== KRE5 Kre5p in Candida albicans ==

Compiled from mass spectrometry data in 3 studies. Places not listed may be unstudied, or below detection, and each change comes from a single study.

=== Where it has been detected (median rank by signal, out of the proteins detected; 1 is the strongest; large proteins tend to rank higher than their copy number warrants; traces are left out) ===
cultured cells [#1300 of 3800 (2 studies, 880 to 1700)]
bone marrow-derived macrophages (Mus musculus with Candida albicans) [#4300 of 9300 (1 study)]

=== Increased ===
Lee medium vs YNB minimal medium, in Candida albicans SC5314 cells: 2.5x (n=4)